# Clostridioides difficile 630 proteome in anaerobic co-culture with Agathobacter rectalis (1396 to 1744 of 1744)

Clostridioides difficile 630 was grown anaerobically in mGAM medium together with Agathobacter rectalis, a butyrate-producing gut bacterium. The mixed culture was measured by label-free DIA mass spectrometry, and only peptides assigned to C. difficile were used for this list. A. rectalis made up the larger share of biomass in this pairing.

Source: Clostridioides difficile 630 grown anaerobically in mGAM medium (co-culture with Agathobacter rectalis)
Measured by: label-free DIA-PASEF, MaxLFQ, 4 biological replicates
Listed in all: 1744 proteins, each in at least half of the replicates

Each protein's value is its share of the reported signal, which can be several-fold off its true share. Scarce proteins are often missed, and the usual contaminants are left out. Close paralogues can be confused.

dTTP/UTP pyrophosphatase (CD630_11430) | 54 ppm
N-acetylmuramoyl-L-alanine amidase,autolysin cwp16 (cwp16) | 54 ppm
Transcriptional regulator, sigma-54-dependent (CD630_31860) | 54 ppm
Probable membrane transporter protein (CD630_32360) | 54 ppm
ABC-type transport system,nitrate/sulfonate/taurine extracellular solute-binding protein (CD630_09990) | 54 ppm
Diguanylate kinase signaling protein (pdcA) | 54 ppm
Transcription antiterminator, PTS operon regulator (CD630_23280) | 54 ppm
Uncharacterized protein (CD630_22640) | 54 ppm
Uncharacterized protein (CD630_17910) | 53 ppm, detected in 3 of 4
PTS system, sorbitol-specific IIB C-terminal component (Glucitol) (srlEb) | 53 ppm
Uncharacterized protein (CD630_08970) | 53 ppm
Diguanylate kinase signaling protein (CD630_11850) | 53 ppm
L-2-amino-thiazoline-4-carboxylic acid hydrolase (CD630_28150) | 53 ppm
homocysteine desulfhydrase (mdeA) | 53 ppm
Chemotaxis protein CheA (cheA) | 53 ppm
Transcriptional regulator, TetR family (CD630_25270) | 53 ppm
Stage 0 sporulation protein A homolog (CD630_26010) | 53 ppm
Molybdopterin-guanine dinucleotide biosynthesis protein (CD630_20700) | 52 ppm, detected in 2 of 4
Phosphoesterase (CD630_11230) | 52 ppm
ABC-type transport system, iron-family ATP-binding protein (CD630_29970) | 52 ppm
CRISPR-associated Cas6 family protein (CD630_29820) | 52 ppm
Transcriptional regulator, RpiR family (CD630_30620) | 52 ppm
Sigma-54 interacting protein (CD630_32330) | 52 ppm
Hydrolase, HAD superfamily, IA subfamily (CD630_28570) | 52 ppm
Iron-only hydrogenase system regulator (CD630_21530) | 52 ppm
Stage 0 sporulation protein A homolog (cprR) | 52 ppm
Glycerol operon regulatory protein (CD630_24300) | 52 ppm
Cyclic pyranopterin monophosphate synthase (moaC) | 51 ppm
Tagatose-6-phosphate kinase (tagK) | 51 ppm
Hydrolase (CD630_14360) | 51 ppm
Flagellar number regulator FlhG (flhG) | 51 ppm, detected in 3 of 4
Membrane protein (CD630_35100) | 51 ppm
PTS system, fructose/mannitol-family IIB component (CD630_25550) | 51 ppm
Transcription antiterminator, PTS operon regulator (CD630_25110) | 51 ppm
Thiamine-phosphate synthase (thiE) | 51 ppm
Amino acid amidase (CD630_13960) | 51 ppm
ABC-type transport system, aminoacid-family extracellular solute-binding protein (CD630_17740) | 51 ppm
YopA central domain-containing protein (CD630_17730) | 51 ppm
DegV family protein (CD630_13170) | 51 ppm
Transcription antiterminator (CD630_05160) | 51 ppm
UPF0297 protein CD630_12830 (CD630_12830) | 50 ppm
4-hydroxyphenylacetate decarboxylase activating enzyme (hpdA) | 50 ppm, detected in 3 of 4
Aldehyde dehydrogenase (aldH) | 50 ppm, detected in 3 of 4
ABC-type transport system, sulfonate-family extracellular solute-binding protein (ssuA2) | 50 ppm
UPF0122 protein CD630_12511 (CD630_12511) | 50 ppm
Uncharacterized protein (CD630_08420) | 50 ppm
DNA 3'-5' helicase (CD630_10380) | 50 ppm
DNA mismatch repair ATPase MutS (CD630_34080) | 50 ppm
ABC-type transport system, ATP-binding component (oppD) | 49 ppm
Polysaccharide deacetylase (CD630_15560) | 49 ppm
Glyoxalase (CD630_36100) | 49 ppm
Dna binding domain, excisionase family (CD630_08680) | 49 ppm
Phage-related cell wall hydrolase (CD630_21870) | 49 ppm
Uncharacterized protein (CD630_17292) | 49 ppm
Oligonucleotide binding regulator (CD630_19690) | 49 ppm
Methyltransferase (CD630_06730) | 49 ppm
Holliday junction branch migration complex subunit RuvA (ruvA) | 49 ppm
DUF1653 domain-containing protein (CD630_18130) | 49 ppm
MotA/TolQ/ExbB proton channel (CD630_07440) | 49 ppm
Gnat family acetyltransferase (CD630_24760) | 49 ppm
Probable cell division protein WhiA (whiA) | 49 ppm
tRNA-nucleotidyltransferase/Poly(A) polymerase family member (CD630_24660) | 49 ppm
Flavodoxin (CD630_28250) | 48 ppm
Transcriptional regulator, LysR family (CD630_27360) | 48 ppm
Stage 0 sporulation protein A homolog (CD630_08200) | 48 ppm
2-amino-4-hydroxy-6-hydroxymethyldihydropteridine diphosphokinase (folK) | 48 ppm
Aminotransferase (CD630_10700) | 48 ppm
Transcriptional regulator, MarR family (CD630_08350) | 47 ppm
Tyrosine specific protein phosphatases domain-containing protein (CD630_22720) | 47 ppm
SAM-dependent methyltransferase (CD630_14560) | 47 ppm
Lipid kinase (CD630_20600) | 47 ppm
Alkylmercury lyase (CD630_23600) | 47 ppm
Membrane protein (CD630_00300) | 47 ppm
DUF4097 domain-containing protein (CD630_13470) | 47 ppm
ABC-type transport system, multidrug-family ATP-binding/permease protein (CD630_28180) | 47 ppm
Transcriptional regulator, HTH-type (CD630_21650) | 47 ppm
Modulator of DNA gyrase, peptidase U62 (CD630_28660) | 47 ppm
NAD(P)-binding protein (CD630_24130) | 47 ppm
Flagellar protein FliS2 (fliS2) | 47 ppm
Uncharacterized protein (CD630_35720) | 46 ppm
PD-(D/E)XK endonuclease-like domain-containing protein (CD630_10390) | 46 ppm
histidine kinase (CD630_16890) | 46 ppm, detected in 3 of 4
DNA integrity scanning protein DisA (disA) | 46 ppm, detected in 3 of 4
Stage 0 sporulation protein A homolog (CD630_30540) | 46 ppm, detected in 3 of 4
Transcriptional regulator, Rrf2 family (Transcriptional regulator of cysteine biosynthesis) (iscR) | 45 ppm
Isochorismatase (2,3 dihydro-2,3 dihydroxybenzoate synthase) (CD630_36320) | 45 ppm
Transcriptional regulator, Phage-type (CD630_29270) | 45 ppm
Phospho-2-dehydro-3-deoxyheptonate aldolase (aroF) | 45 ppm
Transcriptional regulator CtsR (ctsR) | 45 ppm
Phospholipase (CD630_27570) | 45 ppm
Putative gluconeogenesis factor (CD630_33990) | 45 ppm
Bifunctional protein PyrR (pyrR) | 44 ppm
Lipoprotein (CD630_16530) | 44 ppm
Transcriptional regulator, GntR family (CD630_22850) | 44 ppm
Flagellar secretion chaperone FliS (fliS1) | 44 ppm
ABC-type transport system, sugar-family extracellular solute-binding protein (CD630_08760) | 44 ppm
Pro-Pro endopeptidase (zmp1) | 44 ppm, detected in 3 of 4
histidine kinase (CD630_24920) | 44 ppm
Uncharacterized protein (CD630_00181) | 44 ppm, detected in 3 of 4
Acetyltransferase CD1211 (CD630_12110) | 44 ppm
Tellurium resistance protein (CD630_16520) | 43 ppm
ATP phosphoribosyltransferase (hisG) | 43 ppm
6-phospho-beta-glucosidase (CD630_13380) | 43 ppm
Ribokinase (rbsK) | 43 ppm
HIRAN domain-containing protein (CD630_27060) | 43 ppm
ATP-dependent DNA helicase RecG (recG) | 43 ppm
Heat-inducible transcription repressor HrcA (hrcA) | 43 ppm
Iron-sulfur protein (CD630_04740) | 43 ppm, detected in 3 of 4
Glycosyl transferase, group 1 (CD630_08430) | 43 ppm
Phosphoesterase (CD630_34010) | 43 ppm
Hydrolase, NUDIX family (CD630_19840) | 42 ppm
Uncharacterized protein (CD630_20460) | 42 ppm, detected in 3 of 4
Hypoxanthine phosphoribosyltransferase (hpt1) | 42 ppm
Cardiolipin synthase (cls) | 42 ppm
Transporter, Major Facilitator Superfamily (MFS) (CD630_22620) | 42 ppm
Stage 0 sporulation protein A homolog (CD630_25360) | 42 ppm
methylated-DNA--[protein]-cysteine S-methyltransferase (ogt2) | 42 ppm, detected in 3 of 4
Nuclease, ParB-like (CD630_05950) | 42 ppm
Restriction enzyme (CD630_20940) | 41 ppm, detected in 3 of 4
Stage 0 sporulation protein A homolog (CD630_22890) | 41 ppm, detected in 3 of 4
NADPH-dependent FMN reductase (CD630_31890) | 41 ppm
Membrane protein (CD630_27770) | 41 ppm
Acyl-CoA thioesterase (CD630_19660) | 41 ppm
Cobalamin biosynthesis L-threonine PduX-like kinase (CD630_34310) | 41 ppm
Regulator of the sigma(E) factor (CD630_27290) | 40 ppm, detected in 3 of 4
Phosphosugar isomerase (CD630_25520) | 40 ppm
Nitrilase/cyanide hydratase and apolipoprotein N-acyltransferase (CD630_27370) | 40 ppm
RNA pseudouridylate synthase (CD630_35820) | 40 ppm
Stage 0 sporulation protein A homolog (rgaR) | 40 ppm, detected in 3 of 4
Fes-containing cyanobacterial-specific oxidoreductase (CD630_26330) | 40 ppm
Thiosulfate sulfurtransferase (CD630_01210) | 40 ppm
Stage 0 sporulation protein A homolog (kdpE) | 40 ppm
Magnesium-transporting ATPase, P-type 1 (mgtA1) | 40 ppm
PTS system, lactose/cellobiose-family IIB component (CD630_16020) | 40 ppm, detected in 3 of 4
Lipoprotein (CD630_26890) | 39 ppm
Quinolinate synthase (nadA) | 39 ppm
Transcriptional regulator, sigma-54-dependent (CD630_23830) | 39 ppm
Transcriptional regulator, MarR family (CD630_24050) | 39 ppm
Uncharacterized protein (CD630_12100) | 39 ppm
PTS system, mannose-specfic IIA component (CD630_25660) | 39 ppm
Transcriptional regulator, MarR family (CD630_04730) | 39 ppm
ABC-type transport system, oligopeptide-family permease (oppB) | 39 ppm
Transcriptional regulator, MarR family (effR) | 38 ppm
V-type ATP synthase subunit E (atpE) | 38 ppm, detected in 3 of 4
serine-type D-Ala-D-Ala carboxypeptidase (CD630_05150) | 38 ppm, detected in 3 of 4
Cyclomaltodextrinase (Maltogenic alpha-amylase) (Cyclomaltodextrin dextrin-hydrolase (Decyclizing)) (CD630_21900) | 38 ppm
DUF4003 domain-containing protein (CD630_20620) | 38 ppm
histidine kinase (CD630_15790) | 38 ppm
Radical SAM superfamily protein (CD630_07310) | 38 ppm
Pentose-5-phosphate 3-epimerase (CD630_31090) | 38 ppm
ABC-type transport system, sugar-family extracellular solute-binding protein (CD630_15890) | 38 ppm
Lipoprotein (CD630_24060) | 38 ppm
Cations transporter (CD630_21220) | 38 ppm
Uncharacterized protein (CD630_00200) | 37 ppm
RNA polymerase sigma factor (sigA2) | 37 ppm
Glucokinase, ROK family (CD630_22360) | 37 ppm, detected in 3 of 4
Cyclic nucleotide-binding protein (CD630_01680) | 37 ppm
Helix-Turn-Helix DNA-binding protein (CD630_29830) | 37 ppm, detected in 3 of 4
TRSP domain C terminus to PRTase_2 (CD630_16410) | 37 ppm
Lipoprotein (CD630_25380) | 37 ppm, detected in 3 of 4
Transcription antiterminator, PTS operon regulator (mtlR) | 37 ppm, detected in 3 of 4
Transcriptional regulator, MerR family (CD630_14220) | 37 ppm
Phage DNA-binding protein (CD630_09060) | 37 ppm
Conjugative transposon protein DUF961 family Tn5397, CTn3-Orf23 (CD630_04960) | 36 ppm, detected in 3 of 4
Transcriptional regulator, beta-lactams repressor (CD630_18100) | 36 ppm
ABC-type transport system, ribose-specific extracellular solute-binding protein (rbsB) | 36 ppm
Stage 0 sporulation protein A homolog (vanR) | 36 ppm, detected in 3 of 4
Probable molybdenum cofactor guanylyltransferase (mobA) | 36 ppm
Glycerate kinase (garK) | 35 ppm
UbiD family decarboxylase (CD630_14350) | 35 ppm
Hydrolase (hydD) | 35 ppm
Release factor glutamine methyltransferase (hemK) | 35 ppm
NAD(P)-binding oxidoreductase (CD630_28550) | 35 ppm
D-aminoacylase (CD630_31820) | 35 ppm
Transcriptional regulator, RmlC-type (CD630_03520) | 35 ppm
Transcriptional regulator, MarR family (CD630_12990) | 35 ppm
N-acetylmuramoyl-L-alanine amidase (CD630_07840) | 35 ppm, detected in 3 of 4
Metallo-beta-lactamase superfamily protein (CD630_08290) | 35 ppm
Regulatory protease, U62 family (CD630_28670) | 34 ppm
Phage protein (CD630_29360) | 34 ppm
Cell surface protein cwp5 (cwp5) | 34 ppm
Transcriptional regulator, LysR family (CD630_26750) | 34 ppm
Homoserine dehydrogenase (hom1) | 34 ppm
Transcriptional regulator, MerR family (CD630_36150) | 34 ppm
ABC-type transport system, multidrug-family ATP-binding protein (CD630_10500) | 34 ppm
AB hydrolase-1 domain-containing protein (CD630_15830) | 34 ppm
Cobalamin biosynthesis protein CobD (cbiB) | 34 ppm, detected in 2 of 4
Binding protein (CD630_16850) | 34 ppm
Cell wall binding protein cwp12 (cwp12) | 34 ppm, detected in 2 of 4
V-type ATP synthase subunit C (atpC) | 34 ppm
ATPase (CD630_30390) | 33 ppm
OmpA/MotB proton channel (CD630_07450) | 33 ppm
Uncharacterized protein (CD630_05890) | 33 ppm, detected in 3 of 4
Site-specific recombinase (CD630_18820) | 33 ppm, detected in 3 of 4
CGNR zinc finger domain-containing protein (CD630_08460) | 33 ppm
Transcriptional regulator (CD630_31110) | 33 ppm
Na(+)/H(+) antiporter (CD630_26691) | 33 ppm
Conjugative transposon protein Tn1549-like, CTn5-Orf26 (CD630_18670) | 33 ppm
DUF1700 domain-containing protein (CD630_13460) | 33 ppm, detected in 3 of 4
Transcription antiterminator, PTS operon regulator (CD630_22710) | 33 ppm
4fe-4s binding domain protein (CD630_31230) | 33 ppm
PTS system, fructose-like IIA component (CD630_02060) | 33 ppm
DUF1450 domain-containing protein (CD630_21151) | 33 ppm
histidine kinase (CD630_14920) | 32 ppm
Oxidoreductase (Fad-binding domain) (CD630_28260) | 32 ppm
DNA helicase RecQ (recQ) | 32 ppm
cNMP-binding regulatory protein (CD630_21700) | 32 ppm, detected in 3 of 4
Transcriptional regulator, MarR family (CD630_18270) | 32 ppm
DUF488 domain-containing protein (CD630_36140) | 32 ppm
Transcription antiterminator, PTS operon regulator (CD630_02830) | 32 ppm
L-lactate dehydrogenase (ldh) | 32 ppm
ABC-type transport system, ATP-binding protein (CD630_19780) | 31 ppm, detected in 2 of 4
Cell wall binding protein cwp9 (cwp9) | 31 ppm
Phosphomethylpyrimidine synthase (thiC) | 31 ppm
Transcriptional regulator, MarR family (CD630_22120) | 31 ppm
Holo-[acyl-carrier-protein] synthase (acpS) | 31 ppm
Transcriptional regulator, LysR family (CD630_17980) | 31 ppm
Transcriptional regulator, TetR family (hydR) | 31 ppm, detected in 3 of 4
histidine kinase (CD630_26370) | 31 ppm
Acyltransferase (CD630_27480) | 31 ppm
ABC-type transport system, sulfonates-family ATP-binding protein (ssuB) | 30 ppm
Membrane protein (CD630_34860) | 30 ppm, detected in 3 of 4
Uncharacterized protein (CD630_17280) | 30 ppm, detected in 3 of 4
Stage 0 sporulation protein A homolog (spaR) | 30 ppm
Pentapeptide repeat protein (CD630_36210) | 30 ppm
HEAT repeat domain-containing protein (CD630_07890) | 30 ppm, detected in 3 of 4
DNA alkylation repair protein (CD630_31650) | 30 ppm, detected in 3 of 4
Acetoin dehydrogenase E2 component (Dihydrolipoamide acetyltransferase) (acoC) | 30 ppm
Amino acid permease (CD630_26120) | 30 ppm
AMP-binding protein (CD630_29690) | 30 ppm
Magnesium-transporting ATPase, P-type 1 (mgtA) | 29 ppm, detected in 3 of 4
Proline iminopeptidase (PIP), S33 family (CD630_19970) | 29 ppm
Hydrolase (CD630_20430) | 29 ppm, detected in 3 of 4
ABC-type transport system, ATP-binding protein (CD630_03360) | 29 ppm
Stage 0 sporulation protein A homolog (CD630_26380) | 29 ppm
DNA 3'-5' helicase (CD630_07490) | 29 ppm
Glutamate carboxypeptidase, M20 family (CD630_28220) | 29 ppm, detected in 3 of 4
Cobalt-precorrin-6Y C(15)-methyltransferase (cbiT) | 29 ppm
Uncharacterized protein (CD630_20210) | 29 ppm
Peptidase, M16 family (CD630_13200) | 29 ppm
Transcriptional regulator, GntR family (CD630_14620) | 28 ppm, detected in 3 of 4
Hemagglutinin/adhesin cwpV (cwpV) | 28 ppm
Transcriptional regulator, GntR family (CD630_10090) | 28 ppm
Probable endonuclease 4 (nfo) | 28 ppm
NADPH-dependent FMN reductase (CD630_18070) | 28 ppm
Phage protein (CD630_29480) | 28 ppm, detected in 3 of 4
Uncharacterized protein (CD630_31562) | 28 ppm
Phage protein (CD630_28900) | 28 ppm, detected in 3 of 4
Cytidine deaminase (cdd) | 27 ppm, detected in 3 of 4
Cobalamin biosynthesis protein CbiG (cbiG) | 27 ppm
Nucleotidyltransferase domain-containing protein (CD630_14480) | 27 ppm
Lipoprotein (CD630_01730) | 27 ppm, detected in 2 of 4
Transcriptional regulator, RmlC-type (CD630_16640) | 27 ppm, detected in 2 of 4
Transcriptional regulator, TetR family (CD630_17520) | 26 ppm
D-aminoacyl-tRNA deacylase (CD630_03530) | 26 ppm
tRNA (guanine-N(1)-)-methyltransferase (trmD) | 26 ppm
Transcriptional regulator, sigma-54-dependent (CD630_30940) | 26 ppm, detected in 3 of 4
ATLF-like domain-containing protein (CD630_15970) | 26 ppm, detected in 2 of 4
Stage 0 sporulation protein A homolog (CD630_29880) | 26 ppm
ThiJ/pfpI family protein (CD630_31430) | 26 ppm
Lipoprotein (CD630_16870) | 26 ppm
Membrane protein (CD630_27270) | 25 ppm
Selenocysteine synthase (CD630_36420) | 25 ppm
Polysaccharide deacetylase (CD630_27190) | 25 ppm
Ribonuclease (CD630_13420) | 25 ppm
Signal peptidase I (sip2) | 24 ppm
PASTA domain-containing protein (CD630_21361) | 24 ppm, detected in 2 of 4
Selenium-dependent molybdenum hydroxylase system protein, YqeB family (CD630_34780) | 24 ppm
Protein translocase subunit SecY (SecY) | 24 ppm, detected in 3 of 4
Uncharacterized protein (CD630_05880) | 24 ppm
Phage major capsid protein (CD630_09480) | 24 ppm
RNA polymerase sigma factor Tn5397,CTn3-Orf7 (CD630_05100) | 24 ppm
Flagellar protein FliZ (fliZ) | 24 ppm, detected in 3 of 4
Phospho-N-acetylmuramoyl-pentapeptide-transferase (mraY) | 24 ppm
Phosphoenolpyruvate synthase (CD630_05820) | 24 ppm
Transcriptional regulator (CD630_00350) | 23 ppm, detected in 3 of 4
Energy-coupling factor transporter transmembrane protein EcfT (cbiQ) | 23 ppm, detected in 2 of 4
Cell wall-binding protein cwp14 (cwp14) | 23 ppm
Ribonuclease P protein component (rnpA) | 23 ppm
HD domain-containing protein (CD630_35450) | 23 ppm
Iron-sulfur flavoprotein (CD630_32100) | 23 ppm
DUF3795 domain-containing protein (CD630_06642) | 23 ppm
Peptidylprolyl isomerase (CD630_15570) | 22 ppm, detected in 3 of 4
ATP-dependent RecD2 DNA helicase (recD2) | 22 ppm, detected in 3 of 4
ATP phosphoribosyltransferase regulatory subunit (hisZ) | 22 ppm, detected in 2 of 4
Ribonuclease G (RNase G) (Cytoplasmic axial filament protein) (rng) | 22 ppm
Zinc ribbon domain-containing protein (CD630_22420) | 21 ppm, detected in 2 of 4
Sporulation initiation inhibitor protein Soj (soj) | 21 ppm
Transcriptional regulator, TrmB family (CD630_30340) | 21 ppm, detected in 3 of 4
Ribonuclease H (CD630_14320) | 21 ppm
Plasmid replication protein RepL domain-containing protein (CD630_20220) | 21 ppm
Transcriptional regulator, TetR family (CD630_05810) | 21 ppm
Hydrolase, NUDIX family (CD630_23770) | 20 ppm, detected in 2 of 4
Transcriptional regulator, LacI family (CD630_06830) | 20 ppm
DUF3841 domain-containing protein (CD630_06400) | 20 ppm
Flagellar hook-basal body complex protein FlgG1 (flgG1) | 20 ppm, detected in 3 of 4
Transcriptional regulator, Xylose repressor (xylR) | 20 ppm
Gamma-glutamyl-gamma-aminobutyrate hydrolase (CD630_30930) | 20 ppm, detected in 3 of 4
Peptide deformylase (def1) | 20 ppm, detected in 3 of 4
Flavodoxin (CD630_22070) | 20 ppm
DUF2268 domain-containing protein (CD630_36170) | 19 ppm
ABC-type transport system,pristinamycin/multidrug-family ATP-binding protein (CD630_25930) | 19 ppm, detected in 3 of 4
Beta-lactamase-like protein (CD630_06550) | 19 ppm, detected in 3 of 4
Signaling protein (CD630_14760) | 19 ppm, detected in 3 of 4
DUF1177 domain-containing protein (CD630_07800) | 19 ppm, detected in 3 of 4
Transcriptional regulator, beta-lactams repressor (CD630_20650) | 19 ppm
Transcriptional regulator, TetR family Tn916-like, CTn6-Orf8 (CD630_33320) | 18 ppm, detected in 3 of 4
Peptidase, S8 or S52 family (CD630_32540) | 18 ppm
Probable lipid II flippase MurJ (mviN) | 17 ppm, detected in 2 of 4
Phage protein (CD630_09461) | 17 ppm
PTS system, mannose/fructose/sorbose IIA component (CD630_10740) | 17 ppm, detected in 3 of 4
Membrane protein (CD630_14410) | 17 ppm, detected in 2 of 4
Ubiquinone biosynthesis protein (CD630_27470) | 17 ppm, detected in 2 of 4
Xylose isomerase (xylA) | 16 ppm, detected in 2 of 4
Stage 0 sporulation protein A homolog (CD630_32030) | 16 ppm
Spore coat protein (sipL) | 16 ppm
ABC-type transport system, multidrug-family ATP-binding protein (CD630_21050) | 16 ppm, detected in 3 of 4
cysteine-S-conjugate beta-lyase (CD630_24840) | 16 ppm, detected in 3 of 4
mRNA interferase (EndoA) | 15 ppm, detected in 3 of 4
DUF3800 domain-containing protein (CD630_27120) | 15 ppm
Na(+)/H(+) antiporter (CD630_36160) | 15 ppm, detected in 2 of 4
DNA 5'-3' helicase (CD630_14310) | 15 ppm
RNA-binding cell division protein (CD630_26200) | 15 ppm, detected in 3 of 4
DNA polymerase III PolC-type (polC) | 15 ppm, detected in 2 of 4
Replication restart protein PriA (priA) | 14 ppm, detected in 2 of 4
Transcription antiterminator, PTS operon regulator (CD630_02050) | 14 ppm, detected in 2 of 4
Plasmid-related protein (CD630_06020) | 14 ppm, detected in 2 of 4
Transcriptional regulator, TetR family (CD630_13810) | 14 ppm
Membrane protein (CD630_28580) | 12 ppm, detected in 2 of 4
Transcriptional regulator, RpiR family (CD630_13370) | 12 ppm, detected in 2 of 4
tRNA-specific adenosine deaminase (tadA) | 11 ppm, detected in 2 of 4
Sugar-phosphate dehydrogenase (CD630_22790) | 11 ppm, detected in 2 of 4
Lipoprotein (CD630_05690) | 11 ppm, detected in 2 of 4
Transcriptional regulator, sigma-54-dependent (CD630_08060) | 11 ppm
Stage 0 sporulation protein A homolog (CD630_10130) | 11 ppm, detected in 2 of 4
Uncharacterized protein (CD630_16940) | 10 ppm
2-C-methyl-D-erythritol 4-phosphate cytidylyltransferase (ispD) | 9.7 ppm, detected in 3 of 4
DNA mismatch repair protein (CD630_21450) | 9.4 ppm, detected in 2 of 4
Conjugative transposon protein Tn916-like, CTn7-Orf24 (CD630_33870) | 9 ppm, detected in 3 of 4
PhnB-like domain-containing protein (CD630_36180) | 8.2 ppm, detected in 2 of 4
Transcriptional regulator, TetR family (CD630_20420) | 8.2 ppm, detected in 3 of 4
Ferredoxin (CD630_06271) | 8.2 ppm, detected in 2 of 4
Regulator of K+ conductance (CD630_06970) | 8 ppm, detected in 2 of 4
Undecaprenyl-diphosphatase 1 (uppP1) | 7.8 ppm, detected in 2 of 4
Lipoprotein (CD630_24820) | 7.8 ppm, detected in 2 of 4
V-type sodium ATP synthase subunit I (atpI) | 6.1 ppm, detected in 2 of 4
DEAD-like helicase (CD630_21800) | 5.4 ppm, detected in 2 of 4
histidine kinase (CD630_27210) | 4.8 ppm, detected in 2 of 4
Stage 0 sporulation protein A homolog (CD630_04860) | 4.5 ppm, detected in 2 of 4